# Rab23 Ras-related protein Rab-23, Mus musculus

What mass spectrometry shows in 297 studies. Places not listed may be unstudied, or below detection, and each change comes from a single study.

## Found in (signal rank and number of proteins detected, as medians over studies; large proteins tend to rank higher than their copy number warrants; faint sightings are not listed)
midbrain | no. 740 of 5100 (1 study)
frontal cortex | no. 950 of 5400 (2 studies, 730 to 1200)
nucleus accumbens | no. 1300 of 5400 (1 study)
cultured hippocampal neurons | no. 1400 of 4400 (1 study)
hypothalamus | no. 1600 of 6000 (7 studies, 520 to 3000)
hippocampal neurons | no. 1900 of 7300 (2 studies, 1600 to 2100)
spinal cord stem cell cultures | no. 1900 of 7700 (1 study)
cortex | no. 1600 of 5400 (2 studies, 980 to 2300)
thoracic aorta | no. 2100 of 7900 (1 study)
cerebellum | no. 1800 of 6000 (7 studies, 1200 to 2800)
tenocytes | no. 1800 of 6200 (1 study)
astrocytes | no. 2000 of 6800 (2 studies, 1500 to 2500)
hepatoma cells | no. 2300 of 8600 (1 study)
pancreatic cancer cells | no. 2100 of 7100 (1 study)
thalamus | no. 2400 of 8800 (1 study)
embryonic fibroblasts | no. 2000 of 6400 (18 studies, middle half 1500 to 2300)
nucleus pulposus | no. 1700 of 4300 (1 study)
pluripotent stem cells | no. 2200 of 7000 (1 study)
B16 cells | no. 1900 of 5600 (1 study)
podocytes | no. 2200 of 7400 (1 study)
cortical astrocytes | no. 2100 of 6500 (1 study)
brain | no. 2000 of 5800 (34 studies, middle half 1700 to 2400)
primary neurons | no. 2600 of 9200 (1 study)
prefrontal cortex | no. 2100 of 6200 (3 studies, 1700 to 2700)
calvarial osteoblasts | no. 1900 of 4800 (1 study)
striatum | no. 2100 of 5700 (7 studies, 970 to 3300)
cerebral cortex | no. 2200 of 6300 (11 studies, middle half 2000 to 2500)
LLC cells | no. 2100 of 5500 (1 study)
cortical cultures (Mus musculus with Human alphaherpesvirus 1) | no. 1800 of 4100 (1 study)
kidney glomerulus | no. 2700 of 8800 (1 study)
NIH-3T3 cells | no. 2100 of 4900 (5 studies, 1800 to 2900)
cortical neurons | no. 2200 of 5500 (7 studies, 1600 to 5400)
pericytes | no. 2100 of 5000 (1 study)
hippocampus | no. 2100 of 5000 (28 studies, middle half 1600 to 2400)
tendon | no. 1800 of 3600 (1 study)
stomach | no. 2700 of 7700 (3 studies, 2300 to 3300)
corpus callosum | no. 2200 of 5100 (2 studies, 2000 to 2400)
pancreatic islets | no. 2800 of 8400 (3 studies, 2400 to 2900)
Neuro-2a cells | no. 2600 of 7200 (2 studies, 2500 to 2700)
embryonic cerebral cortex | no. 2400 of 6200 (2 studies, 2000 to 2900)
sciatic nerve | no. 2600 of 6700 (4 studies, 2400 to 3000)
fibroblasts | no. 2500 of 6400 (2 studies, 1700 to 3300)
neuroblastoma tumor | no. 2900 of 8200 (2 studies, 2300 to 3400)
B16-F10 cells | no. 2700 of 7400 (1 study)
brainstem | no. 2300 of 5000 (2 studies, 2000 to 2500)
dorsal root ganglion | no. 2900 of 7900 (3 studies, 2600 to 4000)
paw skin | no. 2700 of 6900 (2 studies, 2500 to 2900)
inhibitory forebrain neurons | no. 2000 of 3800 (1 study)
C2C12 myotubes | no. 2400 of 5300 (2 studies, 1900 to 2900)
colon | no. 3100 of 8800 (3 studies, 3000 to 4800)
C2C12 cells | no. 2500 of 6100 (2 studies, 2000 to 3100)
cortical cultures | no. 2100 of 4200 (1 study)
spinal cord | no. 2000 of 3500 (3 studies, 1600 to 2100)
large intestine | no. 2900 of 7300 (1 study)
forebrain | no. 3000 of 7600 (1 study)
glomeruli | no. 3400 of 9700 (1 study)
lymph node fibroblastic reticular cells | no. 1800 of 2800 (1 study)
NSC-34 cells | no. 2700 of 6300 (1 study)
embryonic stem cells | no. 2500 of 5200 (19 studies, middle half 2100 to 3000)
gonadal adipose tissue | no. 2800 of 6400 (1 study)
aorta | no. 2300 of 4400 (3 studies, 2200 to 2800)
E0771 cells | no. 2700 of 6000 (1 study)
mixed forebrain culture | no. 2000 of 3300 (1 study)
diaphragm | no. 2800 of 6100 (1 study)
circle of Willis | no. 2200 of 4000 (1 study)
neural retina | no. 2800 of 6200 (2 studies)
ventral tegmental area | no. 2000 of 3200 (1 study)
retinal progenitor cells | no. 2500 of 4700 (1 study)
dentate gyrus | no. 2500 of 4700 (1 study)
pancreatic cancer organoids | no. 2600 of 5100 (1 study)
cardiac outflow tract | no. 2900 of 6200 (1 study)
mIMCD-3 cells | no. 2700 of 5100 (2 studies, 2500 to 2900)
brain endothelial cells | no. 3000 of 6400 (2 studies, 2300 to 3700)
late 2-cell embryo | no. 2800 of 5200 (2 studies, 2300 to 3200)
Hepa 1-6 cells | no. 3100 of 6100 (2 studies, 2700 to 3400)
lung fibroblasts | no. 3300 of 7100 (1 study)
CLU177 cells | no. 2500 of 4100 (1 study)
liver sinusoidal endothelial cells | no. 3200 of 6500 (1 study)
late 1-cell embryo | no. 2900 of 5200 (2 studies, 2700 to 3100)
cortical neurons (Mus musculus with West Nile virus) | no. 2800 of 4800 (1 study)
ovary | no. 3600 of 7900 (1 study)
Pfa1 cells | no. 2600 of 4100 (1 study)
cortico-hippocampal neurons | no. 2600 of 4000 (1 study)
muscle stem cells | no. 3200 of 5900 (2 studies, 2400 to 4000)
retina | no. 3300 of 6100 (5 studies, 2700 to 4800)
lung | no. 3500 of 6600 (11 studies, middle half 2600 to 3700)
MH22a cells | no. 3400 of 6300 (1 study)
embryo head | no. 3700 of 7400 (1 study)
GT1-7 cells | no. 2600 of 3700 (1 study)
primary myoblasts | no. 3300 of 6000 (1 study)
glomerulus | no. 3400 of 6200 (2 studies, 2800 to 4000)
subcutaneous white adipose tissue | no. 3600 of 7100 (2 studies, 2900 to 4300)
lung tumor | no. 3200 of 5000 (2 studies, 2500 to 3800)
visceral adipose tissue | no. 3600 of 6300 (2 studies, 2300 to 4800)
subcutaneous adipose tissue | no. 3500 of 6200 (2 studies, 2200 to 4800)
heart | no. 3000 of 4400 (3 studies, 2900 to 3600)
cortical GFP-negative cells | no. 3100 of 4700 (1 study)
anterior presomitic mesoderm | no. 3900 of 7500 (1 study)
somites | no. 3900 of 7500 (1 study)
gastruloids | no. 3200 of 5000 (1 study)
testis | no. 4000 of 7800 (4 studies, 3900 to 5000)
MII oocytes | no. 3300 of 5200 (2 studies)
bEnd.3 cells | no. 3400 of 5300 (2 studies, 3000 to 3800)
MEF cells | no. 3300 of 5100 (1 study)
posterior presomitic mesoderm | no. 4100 of 7400 (1 study)
kidney | no. 3600 of 5900 (10 studies, middle half 3500 to 4000)
forebrain excitatory neurons | no. 3300 of 4700 (1 study)
epididymal white adipose tissue | no. 3900 of 6700 (2 studies, 3600 to 4200)
round spermatids | no. 3800 of 6100 (2 studies, 3300 to 4200)
kidney tubules | no. 3800 of 6100 (2 studies, 3600 to 4000)
LM3 cells | no. 3700 of 5800 (1 study)
gonadal white adipocytes | no. 4300 of 7600 (1 study)
adipose tissue | no. 4000 of 6500 (1 study)
cancer-associated fibroblasts | no. 3800 of 5500 (1 study)
CD8+ T cells | no. 4500 of 7700 (1 study)
skeletal muscle | no. 4600 of 7500 (2 studies, 4200 to 5000)
N9 microglia | no. 4200 of 6300 (1 study)
spermatogonia | no. 4600 of 7300 (1 study)
IMG microglial cells | no. 4900 of 7700 (2 studies, 4700 to 5100)
brown adipose tissue | no. 4600 of 7000 (2 studies, 4200 to 5100)
MutuDC cells | no. 4500 of 6400 (1 study)
MIN6 cells | no. 5100 of 8300 (1 study)
spermatocytes | no. 4800 of 7000 (1 study)
pancreas | no. 4900 of 7400 (2 studies, 4600 to 5300)
BV-2 cells | no. 5400 of 8100 (1 study)
bone marrow-derived macrophages | no. 5400 of 7800 (1 study)
liver | no. 5700 of 8600 (6 studies, 4300 to 6000)
spleen | no. 5500 of 8100 (3 studies, 4100 to 6300)

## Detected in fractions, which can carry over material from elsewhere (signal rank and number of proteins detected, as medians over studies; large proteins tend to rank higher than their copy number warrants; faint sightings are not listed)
small intestinal epithelial cells, membranes | no. 1000 of 6400 (1 study)
brain microvessels, microvascular fragments | no. 1200 of 9100 (1 study)
mesothelial cells, membranes | no. 1000 of 6000 (1 study)
hepatic stellate cells, membranes | no. 890 of 3900 (1 study)
cerebral cortex, synaptoneurosomes | no. 1600 of 8600 (1 study)
embryonic stem cells, chromatin | no. 1800 of 7900 (1 study)
C2C12 cells, cytoplasm | no. 1900 of 6900 (1 study)
hippocampus, synaptosomes | no. 2200 of 8100 (1 study)
cerebral cortex, synaptosomes | no. 2200 of 8100 (1 study)

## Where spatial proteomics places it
plasma membrane | cortical neurons, E14TG2a cells

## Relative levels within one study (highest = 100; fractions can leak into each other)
brain 100, kidney 29, liver 15
brain 100, kidney 32, liver 30
brain 100, stomach 62, lung 58, gonadal adipose tissue 48, down to bone marrow 26
dorsal spinal cord 100, dorsal root ganglion 37, paw skin 35, sciatic nerve 33
fractions of 4T1 cells: small extracellular vesicles 100, motile vesicles 45, blebbisomes 45, large extracellular vesicles 38, down to 2800 g pellet 20

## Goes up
CD3/CD28 stimulation for 48 h vs not stimulated, Foxk1 knockout [CD8+ T cells from wild-type mice]: 2.7x (n=4)
serum/LIF steady state vs 2iL ground state [mouse E14Tg2a embryonic stem cells]: 1.8x (n=3)
epiblast-like stem cells (72 h) vs 2iL ground state [mouse E14Tg2a embryonic stem cells]: 1.7x (n=3)
2iL to serum/LIF for 1 day vs 2iL [mouse E14Tg2a embryonic stem cells]: 1.9x (n=3)
2iL to serum/LIF for 3 days vs 2iL [mouse E14Tg2a embryonic stem cells]: 1.6x (n=3)
heterozygous Chchd10 mutant knock-in vs wild type [heart tissue of mice]: 1.3x (n=4)
CCl4 vs olive oil control [liver of male C57BL/6 mice]: 1.3x (n=3)
hepatocyte Tsc1 knockout vs wild type [livers of adult female mice after 24 h fasting]: 1.3x (n=4)
hepatocyte Tsc1 knockout with RagA GTP vs wild type [livers of adult female mice after 24 h fasting]: 1.6x (n=4)
32 °C vs 37 °C, both in 350 mOsm/l medium [quiescent primary lung fibroblasts from mice, grown to confluence in culture]: 1.3x (n=2)
day 21 vs day 7 of osteogenic differentiation [matrix vesicles isolated from extracellular matrix of MC3T3-E1 mouse osteoblast cultures]: 1.3x (n=3)
valinomycin vs vehicle [mouse NIH-3T3 fibroblasts]: 2.5x (n=3)
Pkp2 conditional knockout vs control [right ventricle of mice]: 1.6x (n=5)

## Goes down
Myc knockout vs control [splenic follicular B cells from mice, sorted and activated in culture with anti-IgM and IL-4 for 24 h]: 2.4x (n=3)
DSS colitis day 10 vs healthy [decellularized extracellular matrix of colon from mice]: 1.5x (n=5)
DSS colitis day 38 vs healthy [decellularized extracellular matrix of colon from mice]: 1.9x (n=5)
DSS colitis day 80 vs healthy [decellularized extracellular matrix of colon from mice]: 1.6x (n=5)
wild-type C. rodentium-attached cells (6 dpi) vs uninfected [EpCAM+ colonic epithelial cells sorted from distal colon of C57BL/6 mice]: 1.5x (n=3)
CRM12 C. rodentium-attached cells (6 dpi) vs uninfected [EpCAM+ colonic epithelial cells sorted from distal colon of C57BL/6 mice]: 1.5x (n=3)
day 3 vs day 0 of reprogramming, CYLD-deficient [mouse embryonic fibroblasts and early iPSC colonies during reprogramming with Yamanaka factors]: 1.6x (n=3)
48 h vs 0 h [mouse embryonic stem cell-derived gastruloids]: 1.5x (n=3)
96 h vs 0 h [mouse embryonic stem cell-derived gastruloids]: 1.8x (n=3)
120 h vs 0 h [mouse embryonic stem cell-derived gastruloids]: 1.8x (n=3)
NPLC0393 vs no NPLC0393, both with CCl4 [liver of male C57BL/6 mice]: 1.3x (n=3)
valinomycin with oleic acid vs valinomycin alone [mouse NIH-3T3 fibroblasts]: 2.2x (n=3)
ERK inhibitor (24 h) vs DMSO [primary myoblasts isolated from mouse gastrocnemius muscle and expanded in culture]: 2x (n=3)

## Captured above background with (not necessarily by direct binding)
FZD4-BioID pull-down vs GFP-BioID pull-down [streptavidin pull-downs of V5-FZD4-BioID from mouse bEnd.3 brain endothelial cells vs streptavidin pull-downs of GFP-BioID from mouse bEnd.3 brain endothelial cells]: quantified only in FZD4 bait (n=2)

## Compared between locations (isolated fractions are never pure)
MoVes vs small EVs [extracellular vesicles from mouse 4T1 breast cancer cells]: 2x lower (n=3)
brain capillary fraction vs whole brain lysate [Mus musculus]: 3.4x lower (n=4)
isolated brain endothelial cells vs full brain tissue [Mus musculus]: 1.6x lower (n=4)
dorsal spinal cord vs dorsal root ganglia [Mus musculus]: 2.7x higher (n=6)
kidney vs brain [Mus musculus]: 3.5x lower (n=2)
kidney vs brain [Mus musculus]: 3.1x lower (n=2)
liver vs brain [Mus musculus]: 6.8x lower (n=2)
liver vs brain [Mus musculus]: 3.4x lower (n=2)
TIS vs parental cell lysate [Mus musculus T-cell blasts]: quantified only in CD4 TIS (n=3)
tendon vs muscle-tendon junction [soleus muscle of mice, dissected into parts]: 12x higher (n=4)

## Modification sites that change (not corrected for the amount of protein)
S200 phosphorylation (P35288): 450 mOsm/l medium vs 350 mOsm/l control, both at 37 °C [quiescent primary lung fibroblasts from mice, grown to confluence in culture]: 1.5x higher (n=2)
S208 phosphorylation (P35288): human ULK1 re-expression vs vector control, both starved in HBSS [ULK1/ULK2 double knockout mouse embryonic fibroblasts]: 1.8x higher (n=5)